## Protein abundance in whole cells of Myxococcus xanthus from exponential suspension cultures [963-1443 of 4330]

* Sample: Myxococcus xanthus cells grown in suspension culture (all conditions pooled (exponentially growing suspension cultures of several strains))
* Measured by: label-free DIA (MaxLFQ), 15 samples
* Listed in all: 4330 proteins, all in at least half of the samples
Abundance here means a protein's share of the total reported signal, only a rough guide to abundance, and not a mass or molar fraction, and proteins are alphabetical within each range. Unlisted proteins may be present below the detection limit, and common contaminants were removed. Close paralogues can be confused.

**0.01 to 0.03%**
aglU (Adventurous gliding motility protein AglU); aglZ (Adventurous-gliding motility protein Z); ansA (L-asparaginase, type I); argB (Acetylglutamate kinase); argE (Acetylornithine deacetylase); asgA (A-signal transduction regulator AsgA); bioF (8-amino-7-oxononanoate synthase); bshC (Putative cysteine ligase BshC); ccmF (Cytochrome c-type biogenesis protein CcmF); cdd (Cytidine deaminase); cmk (Cytidylate kinase); coaD (Phosphopantetheine adenylyltransferase).
crtE (Geranylgeranyl diphosphate synthase); cydB (Cytochrome d ubiquinol oxidase, subunit II); cysS (Cysteine--tRNA ligase); deoC (Deoxyribose-phosphate aldolase); difA (Methyl-accepting chemotaxis protein DifA); dnaJ (Chaperone protein DnaJ); dpp4 (Dipeptidyl peptidase IV); encB (Encapsulin nanocompartment cargo protein EncB); era (GTPase Era); fmt (Methionyl-tRNA formyltransferase); folA (Dihydrofolate reductase); folD1 (Bifunctional protein FolD 1).
frgA (FrgA protein); frzE (Gliding motility regulatory protein); frzS (Response regulator FrzS); fumC (Fumarate hydratase class II); fusA2 (Elongation factor G 2); glgA (Glycogen synthase); glgC (Glucose-1-phosphate adenylyltransferase); gloA (Lactoylglutathione lyase); gmk (Guanylate kinase); gpsA (Glycerol-3-phosphate dehydrogenase [NAD(P)+]); gspE (General secretory pathway protein E); hemF (Coproporphyrinogen oxidase).
hemS (Hemin transport protein HemS); hisS (Histidine--tRNA ligase); hutI (Imidazolonepropionase); ihfA (Integration host factor subunit alpha); ihfB (Integration host factor, beta subunit); ilvA (Threonine dehydratase); iscS (Cysteine desulfurase IscS); iscU (FeS cluster assembly scaffold IscU); kup (Probable potassium transport system protein Kup); kynU (Kynureninase); lgt (Prolipoprotein diacylglyceryl transferase); ligA (DNA ligase).
livG (Branched chain amino acid ABC transporter, ATP-binding protein); lolA (Outer-membrane lipoprotein carrier protein); lpxA (Acyl-[acyl-carrier-protein]--UDP-N-acetylglucosamine O-acyltransferase); malQ (4-alpha-glucanotransferase); mcp (Methyl accepting chemotaxis protein); mpl (UDP-N-acetylmuramate:L-alanyl-gamma-D-glutamyl-meso-diaminopimelate ligase); msrA (Peptide methionine sulfoxide reductase MsrA); murA (UDP-N-acetylglucosamine 1-carboxyvinyltransferase); murB (UDP-N-acetylenolpyruvoylglucosamine reductase); mutS2 (Endonuclease MutS2); MXAN_0024 (Exoribonuclease II); MXAN_0027 (Uncharacterized protein).
MXAN_0103 (Uncharacterized protein); MXAN_0113 (TssC1 N-terminal domain-containing protein); MXAN_0140 (RNA-directed DNA polymerase domain protein); MXAN_0142 (WD domain G-beta repeat/PBS lyase HEAT-like repeat protein); MXAN_0144 (Uncharacterized protein); MXAN_0174 (Methyl-accepting chemotaxis protein); MXAN_0215 (Putative 3-oxoacyl-(Acyl-carrier-protein) synthase); MXAN_0282 (Peptidase M54); MXAN_0283 (Putative lipoprotein); MXAN_0335 (5'-3' exonuclease family protein); MXAN_0461 (Histidine kinase); MXAN_0469 (Peptidylprolyl isomerase).
MXAN_0512 (Methyltransferase type 12 domain-containing protein); MXAN_0542 (F5/8 type C domain protein); MXAN_0554 (ABC transporter, ATP-binding protein); MXAN_0584 (Uncharacterized protein); MXAN_0617 (Putative carbonic anhydrase); MXAN_0657 (DUF4139 domain-containing protein); MXAN_0678 (Oxidoreductase, aldo/keto reductase family); MXAN_0680 (DGPF domain protein); MXAN_0733 (Sensory box histidine kinase/response regulator); MXAN_0754 (Glycosyl transferase family 51 domain-containing protein); MXAN_0817 (Oxidoreductase, short chain dehydrogenase/reductase family); MXAN_0865 (Oxidoreductase, short chain dehydrogenase/reductase family).
MXAN_0877 (HAD-superfamily hydrolase, subfamily IA, variant 3); MXAN_0885 (ATP-grasp domain-containing protein); MXAN_0886 (Metal dependent amidohydrolase); MXAN_0918 (2-amino-3-carboxylmuconate-6-semialdehyde decarboxylase); MXAN_1031 (Glycosyl transferase, group 1); MXAN_1047 (Nucleotidyltransferase family protein); MXAN_1075 (Phosphoribosyl transferase domain protein); MXAN_1087 (Response regulator); MXAN_1090 (General secretory system II protein E, N-terminal domain protein); MXAN_1092 (Heat shock protein, HSP20 family); MXAN_1133 (Ribosomal RNA small subunit methyltransferase E); MXAN_1151 (Receptor family ligand-binding protein).
MXAN_1250 (RibD domain protein); MXAN_1299 (Uncharacterized protein); MXAN_1301 (CBS/transporter associated domain protein); MXAN_1327 (Tetratricopeptide repeat protein); MXAN_1334 (Thrombospondin type 3 repeat family protein); MXAN_1342 (Putative lipoprotein); MXAN_1360 (Uncharacterized protein); MXAN_1366 (Uncharacterized protein); MXAN_1393 (ATPase, histidine kinase-, DNA gyrase B-, and HSP90-like domain protein); MXAN_1414 (Methyl-accepting chemotaxis protein); MXAN_1416 (NAD-dependent epimerase/dehydratase family protein); MXAN_1424 (PorV/PorQ family protein).
MXAN_1432 (L-allo-threonine aldolase); MXAN_1455 (DUF4920 domain-containing protein); MXAN_1475 (Uncharacterized protein); MXAN_1477 (Lipoprotein); MXAN_1478 (Nucleotide-binding protein MXAN_1478); MXAN_1511 (Zinc-finger domain-containing protein); MXAN_1525 (FHA domain/GGDEF domain protein); MXAN_1561 (Putative lipoprotein); MXAN_1572 (Putative serine O-acetyltransferase); MXAN_1890 (PspA); MXAN_1894 (DNA-binding protein); MXAN_1911 (Beta-lactamase).
MXAN_1915 (Polysaccharide biosynthesis/export protein); MXAN_1933 (DNA polymerase III, gamma and tau subunits, truncated); MXAN_1943 (Amine oxidase domain-containing protein); MXAN_1965 (Putative lipoprotein); MXAN_1985 (DHHA1 domain-containing protein); MXAN_2040 (MaoC domain protein); MXAN_2042 (Phosphotransferase); MXAN_2090 (OmpA domain protein); MXAN_2091 (Peptidase, M16 (Pitrilysin) family); MXAN_2099 (Immunity MXAN-0049 protein domain-containing protein); MXAN_2164 (DUF1993 domain-containing protein); MXAN_2165 (BP74 N-terminal domain-containing protein).
MXAN_2180 (NADP oxidoreductase, coenzyme F420-dependent); MXAN_2215 (Putative lipoprotein); MXAN_2232 (Pirin family protein); MXAN_2260 (Potassium efflux system family protein); MXAN_2267 (Oxidoreductase, 2-nitropropane dioxygenase family); MXAN_2271 (Elongation factor G-binding protein C-terminal treble-clef zinc-finger domain-containing protein); MXAN_2290 (Putative lipoprotein); MXAN_2344 (Uncharacterized protein); MXAN_2367 (Acetyltransferase, GNAT family); MXAN_2417 (Alpha-2-macroglobulin); MXAN_2423 (Putative lipoprotein); MXAN_2426 (Uncharacterized protein).
MXAN_2445 (Type III secretion system apparatus protein YscQ/HrcQ); MXAN_2461 (Tetratricopeptide repeat protein); MXAN_2463 (Type III secretion protein LcrD/AscV); MXAN_2465 (Tetratricopeptide repeat protein); MXAN_2482 (PEGA domain-containing protein); MXAN_2485 (DNA topoisomerase (ATP-hydrolyzing)); MXAN_2490 (Metallo-beta-lactamase family protein); MXAN_2502 (Uncharacterized protein); MXAN_2518 (PmbA/tldD protein); MXAN_2520 (FHA domain/tetratricopeptide repeat protein); MXAN_2557 (Peptidase, M50A (S2P protease) subfamily); MXAN_2578 (Methyltransferase, RsmB/NOP family).
MXAN_2607 (Proton/peptide symporter family protein); MXAN_2674 (Uncharacterized protein); MXAN_2722 (Putative lipoprotein); MXAN_2747 (Heat shock protein 70 family protein); MXAN_2754 (Peptidase, M4 (Thermolysin) family); MXAN_2792 (Putative lipoprotein); MXAN_2814 (Putative N-acetylmuramoyl-L-alanine amidase); MXAN_2850 (Conserved domain protein); MXAN_2852 (Amidase family protein); MXAN_2857 (Putative lantibiotic modification protein); MXAN_2859 (SNF2/helicase domain protein); MXAN_2926 (Ferredoxin, 2Fe-2S).
MXAN_2947 (Isochorismatase family protein); MXAN_2955 (Putative GTP cyclohydrolase I); MXAN_2966 (Transcriptional regulator, Mar family); MXAN_2969 (Acyl-CoA dehydrogenase); MXAN_2989 (ATPase, AAA family); MXAN_2995 (Peptidase, S1C (Protease Do) subfamily); MXAN_3016 (Putative chaperone protein DnaK); MXAN_3018 (FAS1-like dehydratase domain-containing protein); MXAN_3019 (MaoC domain protein); MXAN_3020 (Thioester reductase (TE) domain-containing protein); MXAN_3022 (Uncharacterized protein); MXAN_3025 (Uncharacterized protein).
MXAN_3048 (Acyl-CoA dehydrogenase); MXAN_3057 (Hydrolase, haloacid dehalogenase-like family); MXAN_3085 (Conserved domain protein); MXAN_3103 (Putative lipoprotein); MXAN_3107 (Type II/IV secretion system protein); MXAN_3108 (FHA domain/tetratricopeptide repeat protein); MXAN_3132 (Uncharacterized protein); MXAN_3203 (FHA domain protein); MXAN_3208 (ABC transporter, ATP-binding protein); MXAN_3290 (Sensor histidine kinase/response regulator); MXAN_3336 (GAF domain-containing protein); MXAN_3440 (Peptidase, M13 (Neprilysin) family).
MXAN_3476 (StkC); MXAN_3486 (Thioesterase domain protein); MXAN_3498 (tRNA nucleotidyltransferase/poly(A) polymerase family protein); MXAN_3521 (3-dehydroquinate synthase); MXAN_3534 (Iron-containing redox enzyme family protein); MXAN_3555 (Sigma-54 dependent DNA-binding response regulator); MXAN_3571 (Inner membrane protein YqiK); MXAN_3621 (Polyketide synthase type I); MXAN_3697 (Polymerase/histidinol phosphatase N-terminal domain-containing protein); MXAN_3699 (Putative regulatory protein, FmdB family); MXAN_3701 (Uncharacterized protein); MXAN_3716 (Uncharacterized protein).
MXAN_3719 (Mce family protein); MXAN_3753 (Hydroxymethylglutaryl-CoA lyase); MXAN_3761 (Uncharacterized protein); MXAN_3768 (PQQ enzyme repeat domain protein); MXAN_3771 (DUF3014 domain-containing protein); MXAN_3838 (PBS lyase HEAT-like repeat protein); MXAN_3846 (Sua5/YciO/YrdC/YwlC family protein); MXAN_3904 (Efflux transporter, RND family, MFP subunit); MXAN_3931 (Conserved domain protein); MXAN_3969 (1-acyl-sn-glycerol-3-phosphate acyltransferase); MXAN_4023 (Uncharacterized protein); MXAN_4046 (PrkA AAA domain-containing protein).
MXAN_4074 (ABC transporter, ATP-binding protein); MXAN_4094 (Uncharacterized protein); MXAN_4103 (Putative membrane protein); MXAN_4155 (HTH HARE-type domain-containing protein); MXAN_4187 (DUF1343 domain-containing protein); MXAN_4194 (Conserved domain protein); MXAN_4232 (Response regulator); MXAN_4292 (Polyketide synthase); MXAN_4298 (Polyketide synthase type I); MXAN_4301 (Polyketide synthase type I); MXAN_4303 (Type I phosphodiesterase/nucleotide pyrophosphatase family protein); MXAN_4304 (Acyl-CoA dehydrogenase).
MXAN_4336 (DNA-binding protein); MXAN_4362 (TIGR04563 family protein); MXAN_4434 (Putative serine/threonine protein kinase); MXAN_4525 (Non-ribosomal peptide synthase MxaA); MXAN_4527 (Polyketide synthase); MXAN_4543 (YceI-like family protein); MXAN_4559 (Putative tonB dependent receptor); MXAN_4577 (TIGR02265 family protein); MXAN_4595 (Non-ribosomal peptide synthase); MXAN_4602 (Uncharacterized protein); MXAN_4616 (Glycosyl transferase family protein); MXAN_4619 (Glycosyl transferase, group 2 family protein).
MXAN_4620 (Methyltransferase type 12 domain-containing protein); MXAN_4632 (Putative lipoprotein); MXAN_4640 (Sensor histidine kinase/response regulator); MXAN_4641 (Uncharacterized protein); MXAN_4648 (FHA domain protein); MXAN_4650 (Type II secretion system protein F domain protein); MXAN_4709 (D-beta-D-heptose 1-phosphate adenosyltransferase); MXAN_4748 (3-hydroxyisobutyrate dehydrogenase family protein); MXAN_4760 (Cytosol aminopeptidase N-terminal domain protein); MXAN_4774 (Ribosomal protein L32p); MXAN_4795 (CBS/transporter associated domain protein); MXAN_4815 (Ribosome hibernation promoting factor).
MXAN_4859 (MORN variant repeat protein); MXAN_5036 (Conserved domain protein); MXAN_5042 (OmpA domain protein); MXAN_5046 (Uncharacterized protein); MXAN_5071 (Phosphoribosyltransferase domain-containing protein); MXAN_5086 (Class I glutamine amidotransferase family protein); MXAN_5097 (M20 (Carboxypeptidase Ss1) subfamily protein); MXAN_5129 (Hydrolase); MXAN_5137 (Peptidase, M1 (Aminopeptidase N) family); MXAN_5173 (HEXXH motif domain-containing protein); MXAN_5187 (Cell division protein FtsK); MXAN_5193 (Putative treponemal membrane protein B-like protein).
MXAN_5199 (FHA/GGDEF domain protein); MXAN_5251 (Phospholipase/carboxylesterase family protein); MXAN_5266 (Uncharacterized protein); MXAN_5311 (Periplasmic heavy metal sensor); MXAN_5347 (Diguanylate cyclase); MXAN_5361 (Putative 5`-nucleotidase); MXAN_5389 (Thioester reductase (TE) domain-containing protein); MXAN_5471 (Glutathione S-transferase domain protein); MXAN_5487 (Tat (Twin-arginine translocation) pathway signal sequence domain protein); MXAN_5505 (Response regulator); MXAN_5520 (DoxX family protein); MXAN_5527 (Glyoxalase family protein).
MXAN_5562 (Cytochrome c peroxidase); MXAN_5575 (Nicotinate phosphoribosyltransferase); MXAN_5591 (FHA domain/tetratricopeptide repeat protein); MXAN_5639 (DUF3052 domain-containing protein); MXAN_5680 (Putative sigma-54 dependent transcriptional regulator); MXAN_5724 (Conserved domain protein); MXAN_5738 (PEGA domain-containing protein); MXAN_5744 (Carboxyl-terminal protease family protein); MXAN_5765 (Putative general secretion pathway protein A); MXAN_5830 (TIGR02265 family protein); MXAN_5848 (Putative lipoprotein); MXAN_5851 (Acetyltransferase, GNAT family).
MXAN_5855 (Porin); MXAN_5858 (Probable cation:acetate symporter ActP); MXAN_5867 (Farnesoic acid O-methyl transferase domain-containing protein); MXAN_5921 (Acyl-CoA dehydrogenase); MXAN_5949 (Metallo-beta-lactamase family protein); MXAN_5953 (Transglutaminase-like superfamily domain protein); MXAN_5978 (Putative phosphonate-binding protein); MXAN_5981 (Putative ribonuclease D); MXAN_5988 (Thermostable carboxypeptidase 1); MXAN_6017 (Acyltransferase domain protein); MXAN_6029 (Chemotaxis sensor histidine kinase/response regulator); MXAN_6032 (Putative response regulator/chemotaxis protein CheW).
MXAN_6042 (Putative ABC transporter, periplasmic substrate-binding protein); MXAN_6043 (Serine/threonine protein kinase); MXAN_6046 (Response regulator); MXAN_6052 (TPR domain protein); MXAN_6056 (Putative esterase); MXAN_6089 (Putative cytochrome c oxidase, subunit IV); MXAN_6245 (Kelch motif/HYR domain protein); MXAN_6246 (OmpA domain protein); MXAN_6247 (Terpene synthase, metal binding domain protein); MXAN_6270 (Invertase recombinase-like protein); MXAN_6302 (Uncharacterized protein); MXAN_6305 (Peptidase, M50 family).
MXAN_6306 (Fatty acid desaturase family protein); MXAN_6317 (Serine/threonine protein kinase); MXAN_6366 (Outer membrane protein beta-barrel domain-containing protein); MXAN_6381 (Lipoprotein); MXAN_6418 (Putative lipoprotein); MXAN_6432 (Putative acyl-CoA dehydrogenase); MXAN_6454 (Putative arginine N-succinyltransferase); MXAN_6465 (Translocation and assembly module TamB C-terminal domain-containing protein); MXAN_6498 (NADPH-dependent FMN reductase); MXAN_6589 (Peptidase, family C69); MXAN_6608 (Enoyl-CoA hydratase/isomerase family protein); MXAN_6621 (Beta-N-acetylhexosaminidase).
MXAN_6627 (Response regulator); MXAN_6636 (AMP-binding protein); MXAN_6698 (Uncharacterized protein); MXAN_6744 (DUF1684 domain-containing protein); MXAN_6747 (Tetratricopeptide repeat protein); MXAN_6773 (4a-hydroxytetrahydrobiopterin dehydratase); MXAN_6777 (Putative succinyl-diaminopimelate desuccinylase); MXAN_6813 (2OG-Fe dioxygenase family protein); MXAN_6868 (6-carboxy-5,6,7,8-tetrahydropterin synthase); MXAN_6930 (PH domain-containing protein); MXAN_6963 (Putative chemotaxis protein CheW); MXAN_7013 (Esterase).
MXAN_7038 (Uncharacterized protein); MXAN_7109 (Dienelactone hydrolase family protein); MXAN_7297 (STAS/SEC14 domain-containing protein); MXAN_7331 (TonB-dependent receptor); MXAN_7348 (SnoaL-like domain-containing protein); MXAN_7351 (Lipoprotein); MXAN_7388 (SCO1/SenC family protein); MXAN_7420 (Response regulator); MXAN_7441 (Glycosyl transferase, group 1); MXAN_7502 (Activator of Hsp90 ATPase homologue 1/2-like C-terminal domain-containing protein); nadA (Quinolinate synthase A); nla6 (Sigma-54 dependent DNA-binding reponse regulator Nla6).
nusB (Transcription antitermination protein NusB); ohr (Organic hydroperoxide resistance protein); orn (Oligoribonuclease); parB (Chromosome-partitioning protein ParB); pfkA (6-phosphofructokinase I); pfkB (Phosphofructokinase); pilH (Efflux ABC transporter, ATP-binding protein PilH); polA (DNA polymerase I); pph1 (Protein phosphatase 1); prfA (Peptide chain release factor 1); prfB (Peptide chain release factor 2); psd (Phosphatidylserine decarboxylase proenzyme).
psuG (Pseudouridine-5'-phosphate glycosidase); purB (Adenylosuccinate lyase); purD (Phosphoribosylamine--glycine ligase); purH (Bifunctional purine biosynthesis protein PurH); pyrC (Dihydroorotase); rbfA (Ribosome-binding factor A); recA (Protein RecA); resA (Thiol-disulfide oxidoreductase resA); rfbA (Glucose-1-phosphate thymidylyltransferase); rimP (Ribosome maturation factor RimP); rluB (Pseudouridine synthase); rmd (GDP-4-dehydro-6-deoxy-D-mannose reductase).
rnk (Regulator of nucleoside diphosphate kinase); rocD (Acetylornithine aminotransferase); rpsZ (Small ribosomal subunit protein uS14B); rsmB (Ribosomal RNA small subunit methyltransferase B); ruvB (Holliday junction branch migration complex subunit RuvB); sdaA (L-serine ammonia-lyase); serA (D-3-phosphoglycerate dehydrogenase); slyD (Peptidyl-prolyl cis-trans isomerase); sppA (Signal peptide peptidase SppA, 36K type); sufC (FeS assembly ATPase SufC); sufD (FeS assembly protein SufD); topA (DNA topoisomerase 1).
trmB (tRNA (guanine-N(7)-)-methyltransferase); trmFO (Methylenetetrahydrofolate--tRNA-(uracil-5-)-methyltransferase TrmFO); trpB (Tryptophan synthase beta chain); truB (tRNA pseudouridine synthase B); truD (tRNA pseudouridine synthase D); tyrS (Tyrosine--tRNA ligase); ubiE (Ubiquinone/menaquinone biosynthesis C-methyltransferase UbiE); upp (Uracil phosphoribosyltransferase); xseB (Exodeoxyribonuclease 7 small subunit).

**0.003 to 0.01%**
apt (Adenine phosphoribosyltransferase); ccmA (Heme-transporting ATPase); ccmE (Cytochrome c-type biogenesis protein CcmE); coaA (Pantothenate kinase); dsbE (Thiol:disulfide interchange protein DsbE); engB (Probable GTP-binding protein EngB); frzZ (Response regulator FrzZ); gatB (Aspartyl/glutamyl-tRNA(Asn/Gln) amidotransferase subunit B); hscA (Chaperone protein HscA homolog); kdsB (3-deoxy-manno-octulosonate cytidylyltransferase); lipB (Octanoyltransferase); map (Methionine aminopeptidase); msrB (Peptide methionine sulfoxide reductase MsrB); MXAN_0055 (Phosphatidate phosphatase APP1 catalytic domain-containing protein).
MXAN_0123 (Uracil phosphoribosyltransferase); MXAN_0411 (Hemagglutinin); MXAN_0520 (DNA helicase); MXAN_0658 (DUF2378 family protein); MXAN_0790 (Uncharacterized protein); MXAN_0884 (Conserved domain protein); MXAN_1123 (Putative S-adenosyl-L-methionine: L-methionine S-methyltransferase); MXAN_1163 (Serine/threonine protein kinase); MXAN_1522 (Uncharacterized protein); MXAN_1527 (NAD dependent epimerase/dehydratase family protein); MXAN_1570 (Aminotransferase, class V); MXAN_1676 (Oxidase, FAD binding); MXAN_1916 (Uncharacterized protein); MXAN_1931 (Nucleoid-associated protein MXAN_1931).
MXAN_1946 (Acyltransferase domain protein); MXAN_1948 (TPR domain protein); MXAN_1992 (DNA helicase); MXAN_2000 (Tetratricopeptide repeat protein); MXAN_2005 (Non-canonical purine NTP pyrophosphatase); MXAN_2320 (Nucleotidyltransferase); MXAN_2373 (M38 (Beta-aspartyl dipeptidase) family protein); MXAN_2422 (TolB protein protein); MXAN_2459 (Tetratricopeptide repeat protein); MXAN_2475 (Putative transcriptional regulator); MXAN_2707 (AMIN domain-containing protein); MXAN_2885 (Rossmann fold nucleotide-binding protein); MXAN_2974 (Alpha-2-macroglobulin); MXAN_3143 (Putative xanthine dehydrogenase).
MXAN_3201 (FHA domain protein); MXAN_3235 (Cytochrome c-type biogenesis protein, CcmH/CycL/Ccl2/NrfF family); MXAN_3438 (Tetratricopeptide repeat protein); MXAN_3520 (3-phosphoshikimate 1-carboxyvinyltransferase); MXAN_3554 (M23 peptidase domain protein); MXAN_3680 (Gamma-glutamylcyclotransferase); MXAN_3785 (Uncharacterized protein); MXAN_4002 (Nonribosomal peptide synthetase); MXAN_4097 (D-alanine--D-alanine ligase); MXAN_4134 (Putative membrane protein); MXAN_4302 (FAD-binding domain protein); MXAN_4560 (Phosphate/phosphite/phosphonate ABC transporter substrate-binding protein); MXAN_4566 (Acetyltransferase, GNAT family); MXAN_4659 (Putative Flp pilus-assembly TadG-like N-terminal domain-containing protein).
MXAN_4710 (Phosphofructokinase); MXAN_4802 (Type VI secretion system-associated protein); MXAN_4831 (Putative lipoprotein); MXAN_4968 (Uncharacterized protein); MXAN_4994 (Uncharacterized protein); MXAN_5035 (Peptidase, M16 (Pitrilysin) family); MXAN_5175 (Uncharacterized protein); MXAN_5469 (Male sterility protein-like protein); MXAN_5488 (Uncharacterized protein); MXAN_5687 (Mechanosensitive ion channel family protein); MXAN_5722 (DUF3006 domain-containing protein); MXAN_5726 (TonB-dependent receptor); MXAN_5817 (Anion-transporting ATPase family protein); MXAN_5983 (O-methyltransferase family protein).
MXAN_6004 (Methyltransferase type 12); MXAN_6012 (Response regulator); MXAN_6121 (Uncharacterized protein); MXAN_6153 (Peptidyl-prolyl cis-trans isomerase, FKBP-type, trigger family); MXAN_6227 (Putative lipoprotein); MXAN_6340 (Cupin domain protein); MXAN_6537 (Putative lipoprotein); MXAN_6757 (Uncharacterized protein); MXAN_6869 (Oxidoreductase, short chain dehydrogenase/reductase family); MXAN_7390 (Uncharacterized protein); nadB (L-aspartate oxidase); pgl (6-phosphogluconolactonase); rfbB (O-antigen ABC exporter, ATP-binding protein); ribF (Riboflavin biosynthesis protein).
secG (Preprotein translocase, SecG subunit); serB (ACT domain protein/phosphoserine phosphatase SerB); thrB (Homoserine kinase); ydiU (Protein nucleotidyltransferase YdiU).